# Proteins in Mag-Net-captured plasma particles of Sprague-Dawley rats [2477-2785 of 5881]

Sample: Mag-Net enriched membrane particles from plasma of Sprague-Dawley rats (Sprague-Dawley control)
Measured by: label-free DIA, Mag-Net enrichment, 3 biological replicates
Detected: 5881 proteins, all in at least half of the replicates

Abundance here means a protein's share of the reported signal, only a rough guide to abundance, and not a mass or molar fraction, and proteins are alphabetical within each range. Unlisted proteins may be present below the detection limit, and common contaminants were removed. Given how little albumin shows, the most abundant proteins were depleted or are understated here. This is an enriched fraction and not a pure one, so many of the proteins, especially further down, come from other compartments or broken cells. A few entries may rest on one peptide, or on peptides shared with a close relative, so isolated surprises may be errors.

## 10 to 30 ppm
gene_name	accession
A2m	P06238
A2ml1	A0A8I6A8Q1
Aars1	P50475
Abcb10	Q5FVL8
Abhd17b	Q6AY17
Acads	P15651
Acot8	Q8VHK0
Adamts3	A0A8I5ZMX2
Adcy5	Q04400
Adgrg1	Q8K3V3
Adsl	A0A8I5ZTN5
Afg3l2	F1LN92
Agk	D3Z9L0
Agps	Q9EQR2
Ahsa1	B0BN63
Akt2	P47197
Anp32b	Q9EST6
Arhgap23	F1M2D4
Atad1	Q505J9
Atp13a1	G3V7I3
Atp2b4	Q64542
Atp6ap1	O54715
Atp6v0c	P63081
Atp9b	D4ABB8
Atxn2l	A0A0G2JYE0
Bak1	F7EQF3
Bid	Q9JLT6
Bpifa2	Q63471
Brox	Q4V8K5
C2cd2	Q6P691
Camlg	Q6DGG9
Cat	P04762
Ccdc43	Q5BK07
Ccdc9	M0RA86
Cd63	P28648
Cdc16	Q4V884
Cdh6	P55280
Cdyl2	F1LT42
Cep135	D3ZI35
Cerk	D3Z9Y3
Cfhr1	F7ESI5
Chchd6	D4A7N1
Chmp2a	B2RZB5
Chst15	Q8CHI9
Clasp1	F1LNQ9
Clpp	M0RAD5
Cndp2	Q6Q0N1
Commd2	D3ZLN7
Cpt1a	P32198
Crk	Q63768
Ctdsp1	A0A8I5ZS34
Ctsb	P00787
Cul2	A0A8I6G8I6
Dapk1	F1LNN8
Dapp1	D4ACC1
Ddx19b	A0A8I6GAE6
Dennd1b	D3Z8F6
Dmxl1	A0A8I5ZU67
Dnajc5	P60905
Dnm3	Q08877
Dock5	A0A8I5ZK89
Edc4	Q3ZAV8
Ei24	Q4KM77
Eif2s3y	C9WPN6
Eif4g3	A0A8I6AMY8
Elp1	Q8VHU4
Emc6	D4ABX9
Emp3	Q9QYW5
Enpp4	D4A2W1
ENSRNOG00000062976	F1LYU3
ENSRNOG00000063876	A0A8I6ASA2
ENSRNOG00000064886	A0A8I6A2J1
ENSRNOG00000066431	M0RDZ5
ENSRNOG00000067516	A0A8I6ALZ6
ENSRNOG00000069480	E9PTZ7
ENSRNOG00000069751	A0A8I6GB90
ENSRNOG00000070891	A0A8I6A9Q7
Entpd5	Q6P6S9
Epdr1	Q5XII0
Eps15l1	D3ZJR1
Erc1	Q811U3
Exoc6	O54923
F8a1	M0RDU0
Fam210a	Q5XIJ4
Fam3c	Q810F4
Farsa	Q505J8
Fdxr	P56522
Fig4	Q0Z843
Filip1	Q8K4T4
Fkbp8	Q3B7U9
Flot1	Q9Z1E1
Frmd4b	A0A8I5ZRG3
Fuca1	P17164
Galk1	A0A8I6ARU6
Galns	Q32KJ6
Gart	G3V918
Gbp2	Q63663
Gcdh	A0A8I5ZN89
Gclm	P48508
Gfus	G3V762
Gipc1	Q9Z254
Git2	Q66H91
Glb1	D3ZUM4
Gmds	Q3MHS7
Gmppb	D4A746
Gnl1	Q6MG06
Gorasp1	O35254
Gosr1	Q62931
Got1	P13221
Gpd1l1	D3ZAP9
Gys1	A2RRU1
H6pd	A0A8I6ANS1
Herc4	Q5PQN1
Hmox2	P23711
Hnrnpr	A0A8I5ZQ92
Hrc	G3V8S6
Hspa13	O35162
Ide	P35559
Ifi30	Q499T2
Igsf1	Q925N6
Impa1	P97697
Irgm	Q6AYC2
Isg15	D4A3X3
Itga5	A0A8I5YCC9
Itpr2	P29995
Itsn1	Q9WVE9
Kdm1a	A0A0G2K736
Kif1b	O88658
Klhdc4	D3ZU48
Kpna6	A0A0G2JZS1
Ktn1	A0A8I6A4W2
LOC100294508	F1M4J1
LOC103692210	A0A8I6G807
Lrrc57	Q5FVI3
Lrrc8a	Q4V8I7
Lsm2	A0A0G2K8Q7
Lsm3	D4A7U6
Lss	P48450
Ly6g6d	Q6MG58
Lzic	Q5PQN7
Man2b1	F7FG85
Map2k3	M0R7E7
Map3k7	P0C8E4
Mark2	O08679
Mat2b	Q5U2R0
Mccc1	Q5I0C3
Mccc2	Q5XIT9
Mcf2l	Q63406
Metap2	P38062
Mfap5	A0A0G2K9S8
Mfsd1	D3ZV75
Mical1	D3ZBP4
Mroh1	A0A0G2JV05
Mrpl3	P18665
Mrps34	D4ABM5
Mrps36	A0A8I5ZV77
Mtmr3	Q5PQT2
Mvb12a	Q6P777
Naip5	A0A8I6GLQ4
Nav1	D4A5I4
Ncoa7	F1LWN1
Ndufb1	P0DN35
Nedd8	Q71UE8
Nfkbib	Q9JIA3
Nfu1	D3ZA85
Oaf	Q6AYE5
Ola1	A0JPJ7
Osbpl7	D4A0G0
Otud4	F1M7Q7
Pa2g4	Q6AYD3
Parp3	Q5U2U3
Pc	P52873
Pccb	P07633
Pcdh1	A0A0G2K6T9
Pcdh18	F7EKI5
Pdcd2l	D3ZSC2
Pdhx	A0A0G2JZH8
Pdzd8	D3ZXY2
Peak1	D4A563
Pepd	Q5I0D7
Pgam1	P25113
Pgap4	Q5EB73
Pgp	D3ZDK7
Phka2	A0A8I5ZWF0
Picalm	O55012
Pign	E9PTA5
Pik3r1	Q63787
Pik3r4	P0C0R5
Plaa	P54319
Pmm2	F7F1X7
Pmpcb	Q03346
Pnpla6	M0R715
Ppm1a	P20650
Ppp6r2	A0A0G2JV49
Prkaa2	Q09137
Prkab1	P80386
Prkg1	A0A8I6A9E8
Prrc1	Q3T1I4
Psme1-ps1	A0A0G2JVP9
Ptbp1	Q00438
Ptma	P06302
Ptpa	A0A8I5ZPZ9
Ptpn9	Q641Z2
Pycr3	Q5PQJ6
Pygb	P53534
Qdpr	P11348
Rabep1	O35550
Rabif	Q08326
Rae1	Q3SWS8
Raf1	P11345
Rangap1	A0A8I6AMS6
Rap1gds1	A0A0G2K1D2
Rap2a	A0A0G2JTW1
Rasgrp3	A0A0G2KAU4
Rcn2	Q62703
Retreg3	B2GV94
Rgs14	O08773
Rin3	A0A0G2K0G9
Rmdn3	Q66H15
Rnf31	E9PU29
Rpl13a	P35427
Rpl24	P83732
Rpl27	P61354
Rpl3	P21531
Rpl32	P62912
Rpl34-ps1	D4A4W9
Rpl35	P17078
Rpl5	P09895
Rps11	P62282
Rps16	P62250
Rps20	P60868
Rps27	Q71TY3
Rps28	P62859
Rps6kb1	P67999
Rtraf	F7EMB2
Rufy1	F1LR42
Sars1	Q6P799
Sbf1	M0RAP5
Scfd1	Q62991
Scpep1	Q920A6
Scyl2	D4A1Y0
Sec24b	D3ZW15
Sel1l	Q80Z70
Selenot	Q1H5H1
Sell	P30836
Serpinb9	Q6AYF8
Setd3	G3V6U9
Slc25a46	Q5EB62
Slc33a1	Q6AYY8
Slc35b2	F7FLA1
Snapin	P60192
Snx2	A0A8I6A678
Spast	B2RYN7
Srpk1	Q4KLN3
Srpk2	B1WBT4
Srsf6	G3V6S8
Ssbp1	P28042
Ssr2	F7F8A8
Ssr3	Q08013
St3gal1	A0A1W2Q5Z7
Stat5a	Q62771
Sumo2	P61959
Susd1	A0A0G2JTG3
Swap70	D3ZRE7
Tbrg4	Q5M9G9
Tcaf2c	M0RBL7
Tex264	A0A8I5Y9A0
Tgm2	Q9WVJ6
Them6	Q5XIE1
Thnsl1	E9PTK4
Timm13	P62076
Tmed1	Q5BK85
Tmem117	F1LWX9
Tmem160	D3ZZU4
Tmprss13	F7FMG3
Tmtc3	D3ZUJ8
Tmx2	Q5XIK2
Tollip	A2RUW1
Tomm40	Q75Q40
Tor1a	Q68G38
Tpp1	Q9EQV6
Trappc5	B0BNE3
Triap1	D3ZY71
Trim56	A0A8I6G8D1
Trip4	B5DEP5
Tsn	E9PT79
Ttll12	D4A1Q9
Txk	Q501W1
Ubash3a	A0A8I6AZI9
Ubxn1	Q499N6
Ubxn4	Q5HZY0
Uckl1	A0A8I5ZVU1
Ugp2	A0A0G2K542
Usp10	Q3KR59
Vcan	Q9ERB4
Vim	P31000
Vldlr	P98166
Vps11	D3ZTB4
Vps28	B5DEN9
Vps39	A0A0G2KA50
Vps4b	A0A8I6GH80
Washc2	Q80X08
Wbp2	Q8R478
Wdr11	D3Z9L5
Wdr6	Q5XFW6
Xrn1	D4ABN8
Yars1	Q4KM49
Yif1a	B0BMV4
Zdhhc21	Q2TGI9